# Lipids of female F344 rat liver (sedentary controls), negative-mode reversed-phase LC-MS

Livers were taken from adult female F344 rats that served as sedentary controls in an endurance treadmill training study. Five days a week they were placed on a stationary treadmill for 15 minutes to match the handling of the trained rats. Lipids were extracted with isopropanol and analysed by reversed-phase LC-MS in negative ion mode. This mode captures phospholipids, sphingolipids and ceramides well but misses neutral lipids such as triglycerides and cholesteryl esters.

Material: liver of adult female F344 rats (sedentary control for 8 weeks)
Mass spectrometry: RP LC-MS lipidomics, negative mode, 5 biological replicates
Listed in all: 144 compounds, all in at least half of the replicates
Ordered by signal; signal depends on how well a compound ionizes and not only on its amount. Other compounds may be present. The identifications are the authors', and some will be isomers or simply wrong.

1. PC 18:0_20:4
2. PE 18:0_20:4
3. PE 16:0_22:6
4. PC 16:0_20:4
5. PC 18:0_18:2
6. PE 16:0_20:4
7. PC 16:0_18:2
8. PC 18:0_22:6
9. PE 18:0_22:6
10. PI 18:0_20:4
11. PC 16:0_18:1
12. Cer 42:1;O2
13. SM 42:1;O2
14. PE 16:0_18:2
15. PE 16:0_22:5 or PE 18:1_20:4
16. PE 18:0_18:2
17. PC 16:0_22:5 or PC 18:1_20:4
18. PC 16:0_20:1 or PC 18:0_18:1
19. SM 42:2;O2
20. PS 18:0_20:4
21. LPC 18:0
22. Cer 42:2;O2
23. SM 41:1;O2
24. SM 40:1;O2
25. PE 18:0_22:5
26. PC 18:0_20:3
27. PE 16:0_18:1
28. PC 16:0_16:0
29. SM 34:1;O2
30. PE O-18:1/20:4
31. PS 40:6
32. PC 18:2_20:4
33. LPC 16:0/0:0
34. PE O-16:1/20:4
35. Cer 41:1;O2
36. PE 18:1_22:6 or PE 18:0_22:7
37. PE 18:0_20:5
38. PE 18:0_20:3
39. PE 18:0_18:1
40. Cer 40:1;O2
41. PE 18:1_18:2
42. PC 17:0_20:4
43. PC 18:1_22:6
44. PC 16:0_18:3
45. PI 18:0_18:2
46. SM 36:1;O2
47. PE O-18:2/20:4 or PE O-16:1/22:5
48. PG 16:0_18:1
49. HexCer 42:1;O2
50. PC 16:0_20:3
51. PE 18:0_22:4
52. PC 14:0_18:1 or PC 16:0_16:1
53. Cholesterol sulfate
54. PI 16:0_20:4
55. SM 43:1;O2
56. PE O-16:1/22:4
57. PE 17:0_20:4
58. PC 18:0_22:5
59. CL 72:8
60. PC 16:0_20:5
61. PC 16:1_18:2
62. LPE 18:0
63. PC 19:0_20:4
64. SM 42:3;O2
65. PC 16:1_20:4
66. PE 16:0_20:5
67. PC 18:2/18:2
68. PE O-18:1/22:4
69. SM 40:2;O2
70. SM 38:1;O2
71. CL 72:7
72. PE 16:0_20:3 or PE 18:1_18:2
73. PE 19:0_20:4
74. PG 22:6/22:6
75. LPC 20:4
76. Cer 43:1;O2
77. LPE 16:0
78. Cer 44:2;O2
79. PC O-20:5/20:4
80. Cer 34:1;O2
81. PS O-20:3/20:4
82. HexCer 40:1;O2
83. PS 18:0_18:1
84. PE 17:0_22:6
85. PE 16:1_20:4
86. PS 18:0_18:2
87. PI 16:0_18:2
88. PE O-18:1/22:6 or PE O-22:7/18:0
89. Cer 41:2;O2
90. Cer 40:2;O2
91. PE 16:0_18:3
92. PE 18:2_20:4
93. PC 14:0_18:2
94. Cer 44:1;O2
95. PC 17:0_18:2
96. Cer 42:0;O2
97. PC 14:0_20:4
98. PS 40:5
99. PG 18:1_22:6
100. SM 41:2;O2
101. PC 18:0_20:2
102. PI 18:0_20:3
103. PE O-18:1/22:5
104. SM 40:0;O3
105. PE 16:1_22:6
106. PI 18:0_22:6
107. PC O-16:1/20:4
108. PC O-18:1/16:0
109. PI 18:0_22:5
110. LPC 18:1
111. PG 18:2_22:6
112. SM 44:2;O2
113. PG 18:0_18:2
114. CL 74:11
115. PG 20:4_22:6
116. PC 15:0_20:4
117. PC 18:0/18:0
118. PE 16:0_16:1
119. Cer 38:1;O2
120. PE 18:2_22:6
121. SM 44:1;O2
122. PI 18:1_20:4
123. CL 74:10
124. LPE 20:4
125. PG 16:0_18:2
126. SM 43:2;O2
127. PC 18:2_19:0
128. PE 18:2/18:2
129. PE O-16:2/18:0 or PE O-18:2/16:0
130. PE 17:0_18:2
131. PS 16:0_20:4
132. PE 20:0_20:4
133. PE O-18:3/18:1
134. LPE O-15:0
135. PC 14:0_16:0
136. SM 39:1;O2
137. PE O-18:2/22:4
138. HexCer 42:0;O3
139. PE 16:1_18:2
140. PE O-16:1/22:5
141. PC 20:0_20:4
142. CL 72:6
143. PE O-18:1/18:2
144. PI 16:0_22:6

Phosphatidylcholine and phosphatidylethanolamine species carrying arachidonate (20:4) or docosahexaenoate (22:6) dominate, as expected for hepatocyte membranes. Very-long-chain ceramides and sphingomyelins such as Cer 42:1 and SM 42:1 also rank high, in keeping with the liver's preference for C24 acyl chains.